== Proteome of uninfected Vero E6 African green monkey kidney cells (rows 1–255 of 6128) ==

Vero E6 is a kidney epithelial cell line from the African green monkey (Chlorocebus sabaeus) that is widely used to grow SARS-CoV-2 because it supports strong viral replication. These cells were mock-infected and their whole-cell protein was measured as an uninfected baseline. Identifications come from a monkey protein database, so some entries carry predicted or generic names.

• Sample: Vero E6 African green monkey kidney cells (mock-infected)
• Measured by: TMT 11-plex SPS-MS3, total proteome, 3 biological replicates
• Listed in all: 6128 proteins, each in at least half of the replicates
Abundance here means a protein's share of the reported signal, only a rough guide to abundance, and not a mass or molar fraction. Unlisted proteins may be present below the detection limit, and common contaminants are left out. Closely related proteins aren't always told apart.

• Pyruvate kinase (A0A0D9SBD1) | 2000 ppm
• Plectin (PLEC) | 2000 ppm
• Microtubule-associated protein (MAP4) | 1600 ppm
• Protein kinase, DNA-activated, catalytic subunit (PRKDC) | 1600 ppm
• Filamin C (FLNC) | 1600 ppm
• Protein disulfide-isomerase A4 (PDIA4) | 1600 ppm
• Myosin heavy chain 9 (MYH9) | 1600 ppm
• Heat shock protein family A (Hsp70) member 8 (HSPA8) | 1500 ppm
• AHNAK nucleoprotein (AHNAK) | 1400 ppm
• Histone cluster 1 H1 family member d (HIST1H1D) | 1400 ppm
• IQ motif containing GTPase activating protein 1 (IQGAP1) | 1300 ppm
• Peptidyl-prolyl cis-trans isomerase (PPIA) | 1300 ppm
• Glyceraldehyde-3-phosphate dehydrogenase (A0A0D9RDR4) | 1300 ppm
• Dynein cytoplasmic 1 heavy chain 1 (DYNC1H1) | 1300 ppm
• Thioredoxin (A0A0D9SC15) | 1300 ppm
• Enolase 1 (ENO1) | 1300 ppm
• Spectrin alpha, non-erythrocytic 1 (SPTAN1) | 1200 ppm
• Spectrin repeat containing nuclear envelope protein 2 (SYNE2) | 1200 ppm
• Chaperonin containing TCP1 subunit 6A (CCT6A) | 1200 ppm
• Heat shock protein family A (Hsp70) member 5 (HSPA5) | 1200 ppm
• Malate dehydrogenase 2 (MDH2) | 1200 ppm
• Myosin heavy chain 10 (MYH10) | 1100 ppm
• Filamin A (FLNA) | 1100 ppm
• Tubulin alpha chain (TUBA1A) | 1100 ppm
• Eukaryotic translation elongation factor 2 (EEF2) | 1100 ppm
• Chaperonin containing TCP1 subunit 8 (CCT8) | 1100 ppm
• Marker of proliferation Ki-67 (MKI67) | 1100 ppm
• X-ray repair cross-complementing protein 5 (XRCC5) | 1100 ppm
• T-complex 1 (TCP1) | 1100 ppm
• Tubulin beta chain (TUBB3) | 1100 ppm
• Glutamyl-prolyl-tRNA synthetase (EPRS) | 1100 ppm
• L-lactate dehydrogenase (A0A0D9QY94) | 1100 ppm
• PPR_long domain-containing protein (A0A0D9RKP7) | 1100 ppm
• Nucleophosmin 1 (NPM1) | 1100 ppm
• Spectrin beta chain (SPTBN1) | 1100 ppm
• Heat shock protein 90 beta family member 1 (HSP90B1) | 1100 ppm
• Solute carrier family 25 member 5 (SLC25A5) | 1000 ppm
• Vinculin (VCL) | 1000 ppm
• Transketolase (TKT) | 1000 ppm
• Fibronectin 1 (FN1) | 1000 ppm
• Heat shock protein family A (Hsp70) member 9 (HSPA9) | 1000 ppm
• ATP synthase subunit beta (ATP5F1B) | 990 ppm
• Microtubule actin crosslinking factor 1 (MACF1) | 980 ppm
• 60S ribosomal protein L29 (A0A0D9RN36) | 980 ppm
• Heat shock protein 90 alpha family class B member 1 (HSP90AB1) | 970 ppm
• Ribosome binding protein 1 (RRBP1) | 970 ppm
• Fructose-bisphosphate aldolase (ALDOA) | 970 ppm
• DExH-box helicase 9 (DHX9) | 960 ppm
• Talin 1 (TLN1) | 930 ppm
• Fatty acid synthase (FASN) | 930 ppm
• Clathrin heavy chain (CLTC) | 930 ppm
• ATP synthase subunit alpha (ATP5F1A) | 920 ppm
• Ring finger protein 213 (RNF213) | 920 ppm
• Filamin B (FLNB) | 910 ppm
• Lamin A/C (LMNA) | 910 ppm
• Peroxiredoxin 1 (PRDX1) | 900 ppm
• PC4 and SFRS1 interacting protein 1 (PSIP1) | 880 ppm
• Calcium-transporting ATPase (ATP2A2) | 880 ppm
• Ribosomal_L18e/L15P domain-containing protein (A0A0D9SEF0) | 880 ppm
• Vimentin (VIM) | 870 ppm
• Heterogeneous nuclear ribonucleoprotein U (HNRNPU) | 870 ppm
• Heat shock protein family D (Hsp60) member 1 (HSPD1) | 870 ppm
• Aldehyde dehydrogenase 1 family member A1 (ALDH1A1) | 870 ppm
• Elongation factor 1-alpha (EEF1A1) | 860 ppm
• Ribosomal_L23eN domain-containing protein (A0A0D9S9Z6) | 860 ppm
• Interleukin enhancer-binding factor 2 (A0A0D9S5M6) | 860 ppm
• Small nuclear ribonucleoprotein U5 subunit 200 (SNRNP200) | 840 ppm
• Ribosomal protein (RPL10A) | 840 ppm
• 40S ribosomal protein S12 (RPS12) | 840 ppm
• Annexin (ANXA4) | 830 ppm
• Aldo-keto reductase family 1 member B (AKR1B1) | 830 ppm
• Lon protease homolog, mitochondrial (LONP1) | 830 ppm
• Annexin (ANXA5) | 830 ppm
• Ubiquitin-like domain-containing protein (RPS27A) | 820 ppm
• Cortactin (CTTN) | 810 ppm
• Calnexin (CANX) | 780 ppm
• Histone H2A (H2AFX) | 780 ppm
• 60S ribosomal protein L6 (A0A0D9SDH4) | 770 ppm
• G1 to S phase transition 1 (GSPT1) | 770 ppm
• Aminopeptidase (NPEPPS) | 770 ppm
• Actinin alpha 1 (ACTN1) | 770 ppm
• Eukaryotic translation elongation factor 1 gamma (EEF1G) | 770 ppm
• Septin 8 (SEPTIN8) | 760 ppm
• Synaptotagmin binding cytoplasmic RNA interacting protein (SYNCRIP) | 760 ppm
• Chaperonin containing TCP1 subunit 5 (CCT5) | 750 ppm
• Interleukin enhancer binding factor 3 (ILF3) | 750 ppm
• BRO1 domain-containing protein (PDCD6IP) | 750 ppm
• Calreticulin (CALR) | 750 ppm
• DEAD-box helicase 17 (DDX17) | 740 ppm
• Hypoxia up-regulated 1 (HYOU1) | 740 ppm
• Glucose-6-phosphate 1-dehydrogenase (G6PD) | 730 ppm
• Heat shock protein family A (Hsp70) member 4 (HSPA4) | 730 ppm
• Stress induced phosphoprotein 1 (STIP1) | 730 ppm
• Eukaryotic translation initiation factor 4 gamma 1 (EIF4G1) | 730 ppm
• Small ribosomal subunit protein eS17 (A0A0D9SDL6) | 730 ppm
• RNA-splicing ligase RtcB homolog (RTCB) | 730 ppm
• Protein disulfide-isomerase (P4HB) | 720 ppm
• 40S ribosomal protein S3a (RPS3A) | 720 ppm
• Large ribosomal subunit protein uL11 (A0A0D9SB72) | 720 ppm
• RAN binding protein 2 (RANBP2) | 720 ppm
• Actin alpha 1, skeletal muscle (ACTA1) | 720 ppm
• Histidine triad nucleotide binding protein 1 (HINT1) | 710 ppm
• Rab GDP dissociation inhibitor (GDI2) | 710 ppm
• Biliverdin reductase A (BLVRA) | 710 ppm
• Solute carrier family 3 member 2 (SLC3A2) | 700 ppm
• Structural maintenance of chromosomes 1A (SMC1A) | 700 ppm
• AAA domain-containing protein (A0A0D9SCC3) | 700 ppm
• X-ray repair cross complementing 6 (XRCC6) | 700 ppm
• 40S ribosomal protein S4 (A0A0D9RFF7) | 700 ppm
• Actin-related protein 2/3 complex subunit 5 (ARPC5) | 700 ppm
• Proliferation-associated 2G4 (A0A0D9QYW2) | 690 ppm
• Elongation factor Tu GTP binding domain containing 2 (EFTUD2) | 690 ppm
• Isoleucyl-tRNA synthetase (IARS) | 690 ppm
• Ribosomal protein S3 (RPS3) | 690 ppm
• Cathepsin L (CTSL) | 690 ppm
• Ribosomal_L7Ae domain-containing protein (A0A0D9RXA3) | 680 ppm
• Ubiquitin specific peptidase 9 X-linked (USP9X) | 680 ppm
• Chromosome segregation 1 like (CSE1L) | 680 ppm
• SERPINE1 mRNA binding protein 1 (SERBP1) | 680 ppm
• Heterogeneous nuclear ribonucleoprotein M (HNRNPM) | 670 ppm
• S5 DRBM domain-containing protein (RPS2) | 670 ppm
• Microtubule associated protein 1B (MAP1B) | 670 ppm
• Ribosomal protein S16 (RPS16) | 670 ppm
• S_100 domain-containing protein (A0A0D9S5R0) | 670 ppm
• Tumor protein, translationally-controlled 1 (TPT1) | 670 ppm
• GCN1 activator of EIF2AK4 (GCN1) | 670 ppm
• Large ribosomal subunit protein uL3 (A0A0D9SBE5) | 660 ppm
• Proliferating cell nuclear antigen (PCNA) | 660 ppm
• Dolichyl-diphosphooligosaccharide--protein glycosyltransferase subunit 1 (RPN1) | 660 ppm
• 14_3_3 domain-containing protein (YWHAZ) | 660 ppm
• Proteasome subunit alpha type (PSMA6) | 660 ppm
• Cadherin 17 (CDH17) | 650 ppm
• Flap endonuclease 1 (FEN1) | 650 ppm
• Fumarate hydratase (FH) | 650 ppm
• Proteasome 26S subunit, non-ATPase 11 (PSMD11) | 640 ppm
• RuvB-like helicase (RUVBL1) | 640 ppm
• Cell division cycle 37 (CDC37) | 640 ppm
• Large ribosomal subunit protein uL30 (A0A0D9RMB4) | 640 ppm
• Galectin (LGALS1) | 640 ppm
• Peroxiredoxin (PRDX5) | 640 ppm
• Septin 7 (SEPTIN7) | 640 ppm
• Large ribosomal subunit protein uL22 (A0A0D9SC26) | 640 ppm
• Phosphoglycerate kinase (PGK2) | 640 ppm
• Heterogeneous nuclear ribonucleoprotein A1 (HNRNPA1) | 640 ppm
• SNW domain containing 1 (SNW1) | 630 ppm
• Isocitrate dehydrogenase (IDH1) | 630 ppm
• Tyrosine--tRNA ligase (YARS) | 630 ppm
• Chaperonin containing TCP1 subunit 2 (CCT2) | 630 ppm
• Sorting nexin 6 (SNX6) | 620 ppm
• Peptidyl-prolyl cis-trans isomerase (A0A0D9SA62) | 620 ppm
• Myoferlin (MYOF) | 620 ppm
• Kinectin 1 (KTN1) | 610 ppm
• Treacle ribosome biogenesis factor 1 (TCOF1) | 610 ppm
• Mitochondrial import inner membrane translocase subunit TIM44 (TIMM44) | 610 ppm
• Heterogeneous nuclear ribonucleoprotein L (HNRNPL) | 610 ppm
• Dynein cytoplasmic 1 intermediate chain 2 (DYNC1I2) | 610 ppm
• ATP citrate lyase (ACLY) | 610 ppm
• Integrin subunit alpha V (ITGAV) | 610 ppm
• HDGF like 2 (HDGFL2) | 600 ppm
• SEC23 interacting protein (SEC23IP) | 600 ppm
• Ecm29 proteasome adaptor and scaffold (ECPAS) | 600 ppm
• DEAH-box helicase 15 (DHX15) | 600 ppm
• Sodium/potassium-transporting ATPase subunit alpha (ATP1A1) | 600 ppm
• Glutaminase (GLS) | 600 ppm
• High mobility group protein B1 (A0A0D9SB94) | 600 ppm
• Coatomer subunit alpha (COPA) | 590 ppm
• Ribosomal L1 domain containing 1 (RSL1D1) | 590 ppm
• Glucose-6-phosphate isomerase (GPI) | 590 ppm
• Four and a half LIM domains 2 (FHL2) | 590 ppm
• Pyrophosphatase (inorganic) 1 (PPA1) | 590 ppm
• HEAT repeat containing 1 (HEATR1) | 590 ppm
• Importin 5 (IPO5) | 590 ppm
• Drebrin like (DBNL) | 590 ppm
• Chromobox 3 (CBX3) | 580 ppm
• Non-histone chromosomal protein HMG-17 (A0A0D9SE43) | 580 ppm
• Nucleolin (NCL) | 580 ppm
• T-complex protein 1 subunit eta (CCT7) | 580 ppm
• Bromodomain adjacent to zinc finger domain 1B (BAZ1B) | 580 ppm
• DEAD-box helicase 5 (DDX5) | 580 ppm
• L-lactate dehydrogenase (LDHB) | 580 ppm
• Solute carrier family 25 member 3 (SLC25A3) | 580 ppm
• Septin 9 (SEPTIN9) | 580 ppm
• Kinesin-like protein (KIF5B) | 570 ppm
• Heterogeneous nuclear ribonucleoprotein D (HNRNPD) | 570 ppm
• T-complex protein 1 subunit gamma (CCT3) | 570 ppm
• High density lipoprotein binding protein (HDLBP) | 570 ppm
• 40S ribosomal protein S30 (FAU) | 570 ppm
• Twinfilin actin binding protein 1 (TWF1) | 570 ppm
• Nucleolar RNA helicase 2 (A0A0D9R5V2) | 570 ppm
• Adenosylhomocysteinase (AHCY) | 570 ppm
• Damage specific DNA binding protein 1 (DDB1) | 570 ppm
• 40S ribosomal protein S7 (RPS7) | 570 ppm
• Aly/REF export factor (ALYREF) | 560 ppm
• Protein disulfide-isomerase (PDIA3) | 560 ppm
• N(alpha)-acetyltransferase 10, NatA catalytic subunit (NAA10) | 560 ppm
• Nucleoside diphosphate kinase (NME2) | 560 ppm
• Histone H2B (HIST3H2BB) | 560 ppm
• Heterogeneous nuclear ribonucleoprotein A/B (A0A0D9S3H8) | 560 ppm
• Protein phosphatase 2 scaffold subunit Aalpha (PPP2R1A) | 560 ppm
• ACB domain-containing protein (A0A0D9RVJ2) | 560 ppm
• 60S ribosomal protein L27 (RPL27) | 560 ppm
• Nuclear mitotic apparatus protein 1 (NUMA1) | 560 ppm
• 26S proteasome non-ATPase regulatory subunit 1 (PSMD1) | 560 ppm
• Annexin (ANXA1) | 550 ppm
• Protein tyrosine kinase 7 (inactive) (PTK7) | 550 ppm
• Calpastatin (CAST) | 550 ppm
• Eukaryotic translation initiation factor 4A1 (EIF4A1) | 550 ppm
• 26S proteasome non-ATPase regulatory subunit 2 (PSMD2) | 550 ppm
• Serine/threonine-protein phosphatase (PPP1CA) | 550 ppm
• Glycyl-tRNA synthetase (GARS) | 550 ppm
• Tubulin beta chain (TUBB6) | 550 ppm
• Signal transducer and activator of transcription (STAT1) | 550 ppm
• Histone H2B (HIST1H2BD) | 550 ppm
• Splicing factor 3b subunit 6 (SF3B6) | 550 ppm
• Gem nuclear organelle associated protein 5 (GEMIN5) | 550 ppm
• Tripartite motif containing 28 (TRIM28) | 550 ppm
• Poly(ADP-ribose) polymerase 1 (PARP1) | 550 ppm
• ATP synthase subunit d, mitochondrial (A0A0D9QXA1) | 550 ppm
• Polyadenylate-binding protein (PABPC4) | 540 ppm
• Cell cycle and apoptosis regulator 2 (CCAR2) | 540 ppm
• Heterogeneous nuclear ribonucleoprotein D like (HNRNPDL) | 540 ppm
• Caveolae associated protein 1 (CAVIN1) | 540 ppm
• NDUFA4 mitochondrial complex associated (NDUFA4) | 540 ppm
• Clathrin interactor 1 (CLINT1) | 530 ppm
• DEAD-box helicase 19B (DDX19B) | 530 ppm
• SUMO1 activating enzyme subunit 1 (SAE1) | 530 ppm
• DExH-box helicase 30 (DHX30) | 530 ppm
• AP complex subunit beta (AP2B1) | 530 ppm
• Adenylyl cyclase-associated protein (CAP1) | 530 ppm
• DnaJ heat shock protein family (Hsp40) member C13 (DNAJC13) | 530 ppm
• Profilin (PFN1) | 530 ppm
• UDP-glucose glycoprotein glucosyltransferase 1 (UGGT1) | 530 ppm
• Scinderin (SCIN) | 530 ppm
• Transaldolase (TALDO1) | 530 ppm
• Cullin associated and neddylation dissociated 1 (CAND1) | 530 ppm
• Tubulin beta chain (TUBB4B) | 530 ppm
• Eukaryotic translation initiation factor 3 subunit A (EIF3A) | 520 ppm
• Protein phosphatase 1 regulatory subunit (PPP1R12A) | 520 ppm
• Polypyrimidine tract binding protein 1 (PTBP1) | 520 ppm
• Heterochromatin protein 1 binding protein 3 (HP1BP3) | 520 ppm
• Myosin heavy chain 14 (MYH14) | 520 ppm
• Ribosomal protein S5 (RPS5) | 520 ppm
• Golgin B1 (GOLGB1) | 520 ppm
• Hexokinase domain containing 1 (HKDC1) | 520 ppm
• Phosphatidylethanolamine-binding protein 1 (A0A0D9S4E1) | 520 ppm
• Serine/threonine kinase receptor associated protein (STRAP) | 520 ppm
• Cystatin C (CST3) | 520 ppm
• Sorting nexin (SNX5) | 510 ppm
• Uncharacterized protein (RAP1B) | 510 ppm
• S-(hydroxymethyl)glutathione dehydrogenase (ADH5) | 510 ppm
• Endosulfine alpha (ENSA) | 510 ppm
• TATA-box binding protein associated factor 15 (TAF15) | 510 ppm
• LIM and senescent cell antigen-like-containing domain protein (LIMS1) | 510 ppm
• Aspartyl-tRNA synthetase (DARS) | 510 ppm
• Heterogeneous nuclear ribonucleoprotein U-like protein 2 (HNRNPUL2) | 510 ppm

The most abundant proteins are cytoskeletal scaffolds (plectin, filamins, AHNAK, MYH9), chaperones (HSPA8, HSP90, the CCT chaperonin) and glycolytic enzymes. Several large proteins, such as DNA-PKcs (PRKDC), nesprin-2 (SYNE2) and Ki-67 (MKI67), rank high, as expected for large molecules in rapidly dividing cells.